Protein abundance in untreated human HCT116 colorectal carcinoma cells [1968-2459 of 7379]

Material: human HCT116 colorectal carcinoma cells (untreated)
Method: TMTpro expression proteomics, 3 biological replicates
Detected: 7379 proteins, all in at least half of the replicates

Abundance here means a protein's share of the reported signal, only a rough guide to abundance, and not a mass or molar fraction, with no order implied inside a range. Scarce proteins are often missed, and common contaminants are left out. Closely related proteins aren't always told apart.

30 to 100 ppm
AARSD1 – Alanyl-tRNA editing protein Aarsd1
AASDHPPT – L-aminoadipate-semialdehyde dehydrogenase-phosphopantetheinyl transferase
ABCC4 – ATP-binding cassette sub-family C member 4
ACACA – Acetyl-CoA carboxylase 1
ACADS – Short-chain specific acyl-CoA dehydrogenase, mitochondrial
ACSF3 – Malonate--CoA ligase ACSF3, mitochondrial
ACTR10 – Actin-related protein 10
ACY1 – Aminoacylase-1
ADA – Adenosine deaminase
ADAM9 – Disintegrin and metalloproteinase domain-containing protein 9
AGFG1 – Arf-GAP domain and FG repeat-containing protein 1
AGK – Acylglycerol kinase, mitochondrial
AGL – Glycogen debranching enzyme
AHCTF1 – Protein ELYS
AIF1L – Allograft inflammatory factor 1-like
AIP – AH receptor-interacting protein
AKT1S1 – Proline-rich AKT1 substrate 1
ALDH3A2 – Aldehyde dehydrogenase family 3 member A2
ALG5 – Dolichyl-phosphate beta-glucosyltransferase
AP1M1 – AP-1 complex subunit mu-1
AP2S1 – AP-2 complex subunit sigma
AP3M1 – AP-3 complex subunit mu-1
APLP2 – Amyloid beta precursor like protein 2
APOO – MICOS complex subunit MIC26
ARFGAP2 – ADP-ribosylation factor GTPase-activating protein 2
ARFIP2 – Arfaptin-2
ARGLU1 – Arginine and glutamate-rich protein 1
ARHGAP29 – Rho GTPase-activating protein 29
ARHGEF5 – Rho guanine nucleotide exchange factor 5
ARK2N – Protein ARK2N
ARL6IP1 – ADP-ribosylation factor-like protein 6-interacting protein 1
ARL8B – ADP-ribosylation factor-like protein 8B
ARPC1A – Actin-related protein 2/3 complex subunit 1A
ASS1 – Argininosuccinate synthase
ATE1 – Arginyl-tRNA--protein transferase 1
ATG12 – Ubiquitin-like protein ATG12
ATP13A1 – Endoplasmic reticulum transmembrane helix translocase
ATP1A3 – Sodium/potassium-transporting ATPase subunit alpha-3
ATP1B1 – Sodium/potassium-transporting ATPase subunit beta-1
ATP5ME – ATP synthase F(0) complex subunit e, mitochondrial
ATP5MK – ATP synthase F(0) complex subunit k, mitochondrial
ATP6V1D – V-type proton ATPase subunit D
ATP6V1F – V-type proton ATPase subunit F
ATRAID – All-trans retinoic acid-induced differentiation factor
ATXN2 – Ataxin-2
AVL9 – Late secretory pathway protein AVL9 homolog
BABAM1 – BRISC and BRCA1-A complex member 1
BABAM2 – BRISC and BRCA1-A complex member 2
BAZ1B – Tyrosine-protein kinase BAZ1B
BCAM – Basal cell adhesion molecule
BCAP29 – B-cell receptor-associated protein 29
BIN1 – Myc box-dependent-interacting protein 1
BMS1 – Ribosome biogenesis protein BMS1 homolog
C11orf68 – UPF0696 protein C11orf68
C1orf52 – UPF0690 protein C1orf52
C5orf22 – UPF0489 protein C5orf22
CA2 – Carbonic anhydrase 2
CADM4 – Cell adhesion molecule 4
CARMIL1 – F-actin-uncapping protein LRRC16A
CARS2 – Probable cysteine--tRNA ligase, mitochondrial
CBX5 – Chromobox protein homolog 5
CCAR1 – Cell division cycle and apoptosis regulator protein 1
CCDC12 – Coiled-coil domain-containing protein 12
CCDC25 – Coiled-coil domain-containing protein 25
CCDC50 – Coiled-coil domain-containing protein 50
CCNA2 – Cyclin-A2
CCS – Copper chaperone for superoxide dismutase
CD320 – CD320 antigen
CD46 – Membrane cofactor protein
CDA – Cytidine deaminase
CDIPT – CDP-diacylglycerol--inositol 3-phosphatidyltransferase
CDK11B – Cyclin-dependent kinase 11B
CDK2 – Cyclin-dependent kinase 2
CDK5RAP3 – CDK5 regulatory subunit-associated protein 3
CELF1 – CUGBP Elav-like family member 1
CEP170 – Centrosomal protein of 170 kDa
CERS2 – Ceramide synthase 2
CHAF1B – Chromatin assembly factor 1 subunit B
CHCHD4 – Mitochondrial intermembrane space import and assembly protein 40
CHCHD6 – MICOS complex subunit MIC25
CHERP – Calcium homeostasis endoplasmic reticulum protein
CHMP2A – Charged multivesicular body protein 2a
CHMP4A – Charged multivesicular body protein 4a
CIAO1 – Probable cytosolic iron-sulfur protein assembly protein CIAO1
CLPTM1 – Putative lipid scramblase CLPTM1
CNOT3 – CCR4-NOT transcription complex subunit 3
CNP – 2',3'-cyclic-nucleotide 3'-phosphodiesterase
COIL – Coilin
COPE – Coatomer subunit epsilon
COPG2 – Coatomer subunit gamma-2
COPS7B – COP9 signalosome complex subunit 7b
COPS8 – COP9 signalosome complex subunit 8
COX5B – Cytochrome c oxidase subunit 5B, mitochondrial
CPNE7 – Copine-7
CRK – Adapter molecule crk
CRYZL1 – Quinone oxidoreductase-like protein 1
CSNK1A1 – Casein kinase I isoform alpha
CTSB – Cathepsin B
CTSZ – Cathepsin Z
CTU2 – Cytoplasmic tRNA 2-thiolation protein 2
CUL4A – Cullin-4A
CWF19L1 – CWF19-like protein 1
CYB5R1 – NADH-cytochrome b5 reductase 1
CZIB – CXXC motif containing zinc binding protein
DAP3 – Small ribosomal subunit protein mS29
DARS2 – Aspartate--tRNA ligase, mitochondrial
DBT – Lipoamide acyltransferase component of branched-chain alpha-keto acid dehydrogenase complex, mitochondrial
DCAF7 – DDB1- and CUL4-associated factor 7
DDI2 – Protein DDI1 homolog 2
DDRGK1 – DDRGK domain-containing protein 1
DDX24 – ATP-dependent RNA helicase DDX24
DDX42 – ATP-dependent RNA helicase DDX42
DDX55 – ATP-dependent RNA helicase DDX55
DHFR – Dihydrofolate reductase
DIMT1 – Dimethyladenosine transferase
DNAJA4 – DnaJ homolog subfamily A member 4
DNAJC17 – DnaJ homolog subfamily C member 17
DNAJC19 – Mitochondrial import inner membrane translocase subunit TIM14
DNAJC5 – DnaJ homolog subfamily C member 5
DNASE2 – Deoxyribonuclease-2-alpha
DNTTIP2 – Deoxynucleotidyltransferase terminal-interacting protein 2
DRG2 – Developmentally-regulated GTP-binding protein 2
DSC2 – Desmocollin-2
DUSP23 – Dual specificity protein phosphatase 23
DYNLL2 – Dynein light chain 2, cytoplasmic
DYNLT1 – Dynein light chain Tctex-type 1
EBNA1BP2 – Probable rRNA-processing protein EBP2
EDC3 – Enhancer of mRNA-decapping protein 3
EHBP1L1 – EH domain-binding protein 1-like protein 1
EIF1AD – Probable RNA-binding protein EIF1AD
EIF2B3 – Translation initiation factor eIF2B subunit gamma
ELAVL1 – ELAV-like protein 1
EMC10 – ER membrane protein complex subunit 10
ENOPH1 – Enolase-phosphatase E1
EPN2 – Epsin-2
ERC1 – ELKS/Rab6-interacting/CAST family member 1
ERICH5 – Glutamate-rich protein 5
ERLIN1 – Erlin-1
ERRFI1 – ERBB receptor feedback inhibitor 1
ESRP1 – Epithelial splicing regulatory protein 1
ESYT1 – Extended synaptotagmin-1
ESYT2 – Extended synaptotagmin-2
EVPL – Envoplakin
EXOSC10 – Exosome complex component 10
FAHD2A – Oxaloacetate tautomerase FAHD2A, mitochondrial
FAM114A1 – Protein NOXP20
FAM91A1 – Protein FAM91A1
FAM98B – Protein FAM98B
FARSA – Phenylalanine--tRNA ligase alpha subunit
FHL1 – Four and a half LIM domains protein 1
FIP1L1 – Pre-mRNA 3'-end-processing factor FIP1
FKBP10 – Peptidyl-prolyl cis-trans isomerase FKBP10
FKBP5 – Peptidyl-prolyl cis-trans isomerase FKBP5
FLII – Protein flightless-1 homolog
FNTA – Protein farnesyltransferase/geranylgeranyltransferase type-1 subunit alpha
FOXK1 – Forkhead box protein K1
FTH1 – Ferritin heavy chain
FTSJ3 – pre-rRNA 2'-O-ribose RNA methyltransferase FTSJ3
FUCA2 – Plasma alpha-L-fucosidase
FXN – Frataxin, mitochondrial
FXR1 – RNA-binding protein FXR1
GALNT2 – Polypeptide N-acetylgalactosaminyltransferase 2
GALNT7 – N-acetylgalactosaminyltransferase 7
GAN – Gigaxonin
GAPVD1 – GTPase-activating protein and VPS9 domain-containing protein 1
GBE1 – 1,4-alpha-glucan-branching enzyme
GCDH – Glutaryl-CoA dehydrogenase, mitochondrial
GDAP1 – Ganglioside-induced differentiation-associated protein 1
GDF15 – Growth/differentiation factor 15
GEMIN6 – Gem-associated protein 6
GLS – Glutaminase kidney isoform, mitochondrial
GM2A – Ganglioside GM2 activator
GMPR – GMP reductase 1
GNA11 – Guanine nucleotide-binding protein subunit alpha-11
GNL1 – Guanine nucleotide-binding protein-like 1
GNL3 – Guanine nucleotide-binding protein-like 3
GNPAT – Dihydroxyacetone phosphate acyltransferase
GOLGA7 – Golgin subfamily A member 7
GOLGB1 – Golgin subfamily B member 1
GOLPH3 – Golgi phosphoprotein 3
GPAT3 – Glycerol-3-phosphate acyltransferase 3
GPKOW – G-patch domain and KOW motifs-containing protein
GPR107 – Protein GPR107
GPX1 – Glutathione peroxidase 1
GRK2 – Beta-adrenergic receptor kinase 1
GRSF1 – G-rich sequence factor 1
GRWD1 – Glutamate-rich WD repeat-containing protein 1
GSTK1 – Glutathione S-transferase kappa 1
HACD2 – Very-long-chain (3R)-3-hydroxyacyl-CoA dehydratase 2
HACD3 – Very-long-chain (3R)-3-hydroxyacyl-CoA dehydratase 3
HARS2 – Histidine--tRNA ligase, mitochondrial
HDAC1 – Histone deacetylase 1
HDDC2 – 5'-deoxynucleotidase HDDC2
HDHD2 – Haloacid dehalogenase-like hydrolase domain-containing protein 2
HEBP2 – Heme-binding protein 2
HEXA – Beta-hexosaminidase subunit alpha
HMGA1 – High mobility group protein HMG-I/HMG-Y
HMGN5 – High mobility group nucleosome-binding domain-containing protein 5
HSD17B11 – Estradiol 17-beta-dehydrogenase 11
HSDL2 – Hydroxysteroid dehydrogenase-like protein 2
HSPA14 – Heat shock 70 kDa protein 14
IK – Protein Red
ILK – Scaffold protein ILK
IPO11 – Importin-11
ITGA5 – Integrin alpha-5
ITPR3 – Inositol 1,4,5-trisphosphate-gated calcium channel ITPR3
IWS1 – Protein IWS1 homolog
KCTD5 – BTB/POZ domain-containing protein KCTD5
KDM3B – Lysine-specific demethylase 3B
KLC2 – Kinesin light chain 2
KPNA3 – Importin subunit alpha-4
KPNA6 – Importin subunit alpha-7
KRR1 – KRR1 small subunit processome component homolog
L2HGDH – L-2-hydroxyglutarate dehydrogenase, mitochondrial
LAMB1 – Laminin subunit beta-1
LAMTOR2 – Ragulator complex protein LAMTOR2
LAMTOR5 – Ragulator complex protein LAMTOR5
LARP4 – La-related protein 4
LARP4B – La-related protein 4B
LARP7 – La-related protein 7
LBR – Delta(14)-sterol reductase LBR
LCLAT1 – Lysocardiolipin acyltransferase 1
LIG1 – DNA ligase 1
LLPH – Protein LLP homolog
LPCAT1 – Lysophosphatidylcholine acyltransferase 1
LPP – Lipoma-preferred partner
LSG1 – Large subunit GTPase 1 homolog
LTV1 – Protein LTV1 homolog
LUC7L3 – Luc7-like protein 3
LZIC – Protein LZIC
MAN2A1 – Alpha-mannosidase 2
MAP2K3 – Dual specificity mitogen-activated protein kinase kinase 3
MAP2K4 – Dual specificity mitogen-activated protein kinase kinase 4
MAP4K4 – Mitogen-activated protein kinase kinase kinase kinase 4
MAP7 – Ensconsin
MAPK8 – Mitogen-activated protein kinase 8
MAPKAPK2 – MAP kinase-activated protein kinase 2
MBP – Myelin basic protein
MCCC2 – Methylcrotonoyl-CoA carboxylase beta chain, mitochondrial
MECR – Enoyl-[acyl-carrier-protein] reductase, mitochondrial
METTL5 – rRNA N(6)-adenosine-methyltransferase METTL5
MFN2 – Mitofusin-2
MISP – Mitotic interactor and substrate of PLK1
MMUT – Methylmalonyl-CoA mutase, mitochondrial
MNAT1 – CDK-activating kinase assembly factor MAT1
MOGS – Mannosyl-oligosaccharide glucosidase
MPST – 3-mercaptopyruvate sulfurtransferase
MRI1 – Methylthioribose-1-phosphate isomerase
MRPL15 – Large ribosomal subunit protein uL15m
MRPL39 – Large ribosomal subunit protein mL39
MRPL45 – Large ribosomal subunit protein mL45
MRPL47 – Large ribosomal subunit protein uL29m
MRPL58 – Large ribosomal subunit protein mL62
MRPS22 – Small ribosomal subunit protein mS22
MRPS23 – Small ribosomal subunit protein mS23
MRPS27 – Small ribosomal subunit protein mS27
MRPS34 – Small ribosomal subunit protein mS34
MRPS6 – Small ribosomal subunit protein bS6m
MRRF – Ribosome-recycling factor, mitochondrial
MRTO4 – mRNA turnover protein 4 homolog
MT2A – Metallothionein-2
MTCH2 – Mitochondrial carrier homolog 2
MTOR – Serine/threonine-protein kinase mTOR
MTX1 – Metaxin-1
MYADM – Myeloid-associated differentiation marker
NADK2 – NAD kinase 2, mitochondrial
NAGK – N-acetyl-D-glucosamine kinase
NBAS – NBAS subunit of NRZ tethering complex
NCBP1 – Nuclear cap-binding protein subunit 1
NCSTN – Nicastrin
NDC1 – Nucleoporin NDC1
NDUFA13 – NADH dehydrogenase [ubiquinone] 1 alpha subcomplex subunit 13
NDUFA5 – NADH dehydrogenase [ubiquinone] 1 alpha subcomplex subunit 5
NDUFA7 – NADH dehydrogenase [ubiquinone] 1 alpha subcomplex subunit 7
NDUFAB1 – Acyl carrier protein, mitochondrial
NDUFB11 – NADH dehydrogenase [ubiquinone] 1 beta subcomplex subunit 11, mitochondrial
NDUFB6 – NADH dehydrogenase [ubiquinone] 1 beta subcomplex subunit 6
NDUFB7 – NADH dehydrogenase [ubiquinone] 1 beta subcomplex subunit 7
NDUFB9 – NADH dehydrogenase [ubiquinone] 1 beta subcomplex subunit 9
NEDD1 – Protein NEDD1
NEDD8 – Ubiquitin-like protein NEDD8
NEK9 – Serine/threonine-protein kinase Nek9
NELFE – Negative elongation factor E
NEMF – Ribosome quality control complex subunit NEMF
NHP2 – H/ACA ribonucleoprotein complex subunit 2
NOB1 – RNA-binding protein NOB1
NOL11 – Nucleolar protein 11
NOP16 – Nucleolar protein 16
NRBP1 – Nuclear receptor-binding protein
NUBP1 – Cytosolic Fe-S cluster assembly factor NUBP1
NUDT3 – Diphosphoinositol polyphosphate phosphohydrolase 1
NUP188 – Nucleoporin NUP188
NUP43 – Nucleoporin Nup43
OCLN – Occludin
ODC1 – Ornithine decarboxylase
OGT – UDP-N-acetylglucosamine--peptide N-acetylglucosaminyltransferase 110 kDa subunit
OS9 – Protein OS-9
OXSM – 3-oxoacyl-[acyl-carrier-protein] synthase, mitochondrial
PAAF1 – Proteasomal ATPase-associated factor 1
PABIR2 – PABIR family member 2
PACSIN3 – Protein kinase C and casein kinase substrate in neurons protein 3
PAK4 – Serine/threonine-protein kinase PAK 4
PALD1 – Paladin
PANK4 – 4'-phosphopantetheine phosphatase
PARD3 – Partitioning defective 3 homolog
PCYT1A – Choline-phosphate cytidylyltransferase A
PDCL3 – Phosducin-like protein 3
PDIA5 – Protein disulfide-isomerase A5
PDLIM2 – PDZ and LIM domain protein 2
PDXK – Pyridoxal kinase
PEF1 – Peflin
PELP1 – Proline-, glutamic acid- and leucine-rich protein 1
PFKFB2 – 6-phosphofructo-2-kinase/fructose-2,6-bisphosphatase 2
PHACTR4 – Phosphatase and actin regulator 4
PHAX – Phosphorylated adapter RNA export protein
PHF3 – PHD finger protein 3
PI4K2A – Phosphatidylinositol 4-kinase type 2-alpha
PIP4K2C – Phosphatidylinositol 5-phosphate 4-kinase type-2 gamma
PKP3 – Plakophilin-3
PLAA – Phospholipase A-2-activating protein
PLD3 – 5'-3' exonuclease PLD3
PLPBP – Pyridoxal phosphate homeostasis protein
PNISR – Arginine/serine-rich protein PNISR
POGLUT3 – Protein O-glucosyltransferase 3
POLG – DNA polymerase subunit gamma-1
POP1 – Ribonucleases P/MRP protein subunit POP1
PPCS – Phosphopantothenate--cysteine ligase
PPFIBP1 – Liprin-beta-1
PPIL3 – Peptidyl-prolyl cis-trans isomerase-like 3
PPIL4 – Peptidyl-prolyl cis-trans isomerase-like 4
PPM1B – Protein phosphatase 1B
PPP1R18 – Phostensin
PPP1R9B – Neurabin-2
PPWD1 – Peptidylprolyl isomerase domain and WD repeat-containing protein 1
PRKCD – Protein kinase C delta type
PRMT3 – Protein arginine N-methyltransferase 3
PRP4K – Serine/threonine-protein kinase PRP4 homolog
PSME4 – Proteasome activator complex subunit 4
PTCD3 – Small ribosomal subunit protein mS39
PTPN1 – Tyrosine-protein phosphatase non-receptor type 1
PVR – Poliovirus receptor
PWP1 – Periodic tryptophan protein 1 homolog
PWP2 – Periodic tryptophan protein 2 homolog
PYM1 – Partner of Y14 and mago
QTRT2 – Queuine tRNA-ribosyltransferase accessory subunit 2
RABAC1 – Prenylated Rab acceptor protein 1
RABEPK – Rab9 effector protein with kelch motifs
RABGEF1 – Rab5 GDP/GTP exchange factor
RAC2 – Ras-related C3 botulinum toxin substrate 2
RALB – Ras-related protein Ral-B
RALY – RNA-binding protein Raly
RB1 – Retinoblastoma-associated protein
RBM10 – RNA-binding protein 10
RBM12 – RNA-binding protein 12
RBM17 – Splicing factor 45
RBM26 – RNA-binding protein 26
RBM28 – RNA-binding protein 28
RBM39 – RNA-binding protein 39
RBM4 – RNA-binding protein 4
RDH13 – Retinol dehydrogenase 13
RELA – Transcription factor p65
RFK – Riboflavin kinase
RFX7 – DNA-binding protein RFX7
RIOK1 – Serine/threonine-protein kinase RIO1
RIPK2 – Receptor-interacting serine/threonine-protein kinase 2
RNF126 – E3 ubiquitin-protein ligase RNF126
RNF40 – E3 ubiquitin-protein ligase BRE1B
RPE – Ribulose-phosphate 3-epimerase
RPL37A – Large ribosomal subunit protein eL43
RPP30 – Ribonuclease P protein subunit p30
RPRD1B – Regulation of nuclear pre-mRNA domain-containing protein 1B
RPS26 – Small ribosomal subunit protein eS26
RPS6KA3 – Ribosomal protein S6 kinase alpha-3
RPS6KB1 – Ribosomal protein S6 kinase beta-1
RPUSD2 – Pseudouridylate synthase RPUSD2
RRAGC – Ras-related GTP-binding protein C
RRP12 – RRP12-like protein
RSRC2 – Arginine/serine-rich coiled-coil protein 2
RTCA – RNA 3'-terminal phosphate cyclase
RTF1 – RNA polymerase-associated protein RTF1 homolog
RTN3 – Reticulon-3
SACM1L – Phosphatidylinositol-3-phosphatase SAC1
SAP18 – Histone deacetylase complex subunit SAP18
SCAF11 – Protein SCAF11
SCARB1 – Scavenger receptor class B member 1
SCD – Stearoyl-CoA desaturase
SCLY – Selenocysteine lyase
SCPEP1 – Retinoid-inducible serine carboxypeptidase
SEC22B – Vesicle-trafficking protein SEC22b
SEC24D – Protein transport protein Sec24D
SF3B4 – Splicing factor 3B subunit 4
SH3BP1 – SH3 domain-binding protein 1
SHC1 – SHC-transforming protein 1
SHQ1 – Protein SHQ1 homolog
SIN3A – Paired amphipathic helix protein Sin3a
SLC19A1 – Reduced folate transporter
SLC20A2 – Sodium-dependent phosphate transporter 2
SLC25A1 – Tricarboxylate transport protein, mitochondrial
SLC25A11 – Mitochondrial 2-oxoglutarate/malate carrier protein
SLC25A20 – Mitochondrial carnitine/acylcarnitine carrier protein
SLC38A10 – Solute carrier family 38 member 10
SLC43A3 – Equilibrative nucleobase transporter 1
SLC44A2 – Choline transporter-like protein 2
SLC4A1AP – Kanadaptin
SLC7A5 – Large neutral amino acids transporter small subunit 1
SLIT1 – Slit homolog 1 protein
SMAD4 – Mothers against decapentaplegic homolog 4
SMARCC2 – SWI/SNF complex subunit SMARCC2
SMCHD1 – Structural maintenance of chromosomes flexible hinge domain-containing protein 1
SNRPE – Small nuclear ribonucleoprotein E
SOAT1 – Sterol O-acyltransferase 1
SP1 – Transcription factor Sp1
SRA1 – Steroid receptor RNA activator 1
SREK1 – Splicing regulatory glutamine/lysine-rich protein 1
SRRM1 – Serine/arginine repetitive matrix protein 1
SRSF1 – Serine/arginine-rich splicing factor 1
SRSF11 – Serine/arginine-rich splicing factor 11
SRSF9 – Serine/arginine-rich splicing factor 9
SRXN1 – Sulfiredoxin-1
STAG2 – Cohesin subunit SA-2
STK39 – STE20/SPS1-related proline-alanine-rich protein kinase
STMN3 – Stathmin-3
STX12 – Syntaxin-12
STX3 – Syntaxin-3
SUMF2 – Inactive C-alpha-formylglycine-generating enzyme 2
SYNE2 – Nesprin-2
TBCC – Tubulin-specific chaperone C
TBCD – Tubulin-specific chaperone D
TBL3 – Transducin beta-like protein 3
TECR – Very-long-chain enoyl-CoA reductase
TFAM – Transcription factor A, mitochondrial
TGM2 – Protein-glutamine gamma-glutamyltransferase 2
THG1L – Probable tRNA(His) guanylyltransferase
THOC2 – THO complex subunit 2
THOC3 – THO complex subunit 3
THOC5 – THO complex subunit 5
THYN1 – Thymocyte nuclear protein 1
TIMM17A – Mitochondrial import inner membrane translocase subunit Tim17-A
TIMM50 – Mitochondrial import inner membrane translocase subunit TIM50
TM9SF3 – Transmembrane 9 superfamily member 3
TM9SF4 – Transmembrane 9 superfamily member 4
TMA16 – Translation machinery-associated protein 16
TMCO1 – Calcium load-activated calcium channel
TMEM109 – Voltage-gated monoatomic cation channel TMEM109
TMEM30A – Cell cycle control protein 50A
TMEM33 – Transmembrane protein 33
TMEM43 – Transmembrane protein 43
TMT1B – Thiol S-methyltransferase TMT1B
TMX2 – Thioredoxin-related transmembrane protein 2
TOMM34 – Mitochondrial import receptor subunit TOM34
TOP2A – DNA topoisomerase 2-alpha
TOR1AIP2 – Torsin-1A-interacting protein 2
TPMT – Thiopurine S-methyltransferase
TPX2 – Targeting protein for Xklp2
TRIOBP – TRIO and F-actin-binding protein
TRIP13 – Pachytene checkpoint protein 2 homolog
TRMT10C – tRNA methyltransferase 10 homolog C
TRMT6 – tRNA (adenine(58)-N(1))-methyltransferase non-catalytic subunit TRM6
TRRAP – Transformation/transcription domain-associated protein
TSFM – Elongation factor Ts, mitochondrial
TTC19 – Tetratricopeptide repeat protein 19, mitochondrial
TTLL12 – Tubulin--tyrosine ligase-like protein 12
TTN – Titin
TVP23B – Golgi apparatus membrane protein TVP23 homolog B
TYMP – Thymidine phosphorylase
U2SURP – U2 snRNP-associated SURP motif-containing protein
UBE2C – Ubiquitin-conjugating enzyme E2 C
UBE2G1 – Ubiquitin-conjugating enzyme E2 G1
UBR7 – Putative E3 ubiquitin-protein ligase UBR7
UBTF – Nucleolar transcription factor 1
UBXN7 – UBX domain-containing protein 7
UCHL3 – Ubiquitin carboxyl-terminal hydrolase isozyme L3
UQCC1 – Ubiquinol-cytochrome c reductase complex assembly factor 1
UQCRQ – Cytochrome b-c1 complex subunit 8
URI1 – Unconventional prefoldin RPB5 interactor 1
USP19 – Ubiquitin carboxyl-terminal hydrolase 19
VAC14 – Protein VAC14 homolog
VAMP7 – Vesicle-associated membrane protein 7
VTA1 – Vacuolar protein sorting-associated protein VTA1 homolog
WBP11 – WW domain-binding protein 11
WBP2 – WW domain-binding protein 2
WBP4 – WW domain-binding protein 4
WDR36 – WD repeat-containing protein 36
WDR48 – WD repeat-containing protein 48
WDR5 – WD repeat-containing protein 5
XPNPEP3 – Xaa-Pro aminopeptidase 3
YBX3 – Y-box-binding protein 3
ZC3H18 – Zinc finger CCCH domain-containing protein 18
ZC3H4 – Zinc finger CCCH domain-containing protein 4
ZC3HAV1 – Zinc finger CCCH-type antiviral protein 1
ZCCHC8 – Zinc finger CCHC domain-containing protein 8
ZNF830 – Zinc finger protein 830